## EEF2 – Elongation factor 2 in Gallus gallus

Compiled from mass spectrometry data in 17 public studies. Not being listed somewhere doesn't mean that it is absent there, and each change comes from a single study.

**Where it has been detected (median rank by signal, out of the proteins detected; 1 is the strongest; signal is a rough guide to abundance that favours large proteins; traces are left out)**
bursa of Fabricius (Gallus gallus with Reticuloendotheliosis virus) [rank 10 of 5600 (1 study)]
DT40 cells [rank 14 of 5100 (2 studies, 12 to 16)]
DF-1 cells [rank 19 of 2800 (1 study)]
DF-1 cells (Gallus gallus with Infectious bursal disease virus) [rank 20 of 2900 (1 study)]
midbrain [rank 36 of 5800 (1 study)]
chondrogenic micromass culture [rank 43 of 5900 (1 study)]
upper beak epithelium [rank 24 of 1500 (1 study)]
brain [rank 51 of 6300 (1 study)]
skeletal muscle [rank 27 of 1000 (1 study)]
egg tooth [rank 32 of 1400 (1 study)]
embryonic fibroblasts [rank 49 of 2300 (1 study)]
liver [rank 160 of 3300 (2 studies, 91 to 230)]
breast muscle [rank 110 of 840 (2 studies, 86 to 130)]
egg vitelline membrane [rank 57 of 120 (1 study)]
blood plasma [rank 300 of 660 (1 study)]

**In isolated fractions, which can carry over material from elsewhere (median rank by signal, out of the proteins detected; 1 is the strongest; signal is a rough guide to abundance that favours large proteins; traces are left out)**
DT40 cells, chromatin [rank 78 of 4200 (1 study)]
pectoralis major muscle, sarcoplasmic reticulum [rank 180 of 1700 (1 study)]

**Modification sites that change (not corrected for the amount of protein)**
S38 phosphorylation (Q90705): diapause (cold storage at 16 °C for about a week) vs fresh, in chicken embryos (blastoderm): 1.5× higher (n=3)
S38 phosphorylation (Q90705): 4 h incubation at 37.8 °C vs diapause, in chicken embryos (blastoderm): 1.7× lower (n=3)
T57 phosphorylation (Q90705): 4 h incubation at 37.8 °C vs diapause, in chicken embryos (blastoderm): 1.3× lower (n=3)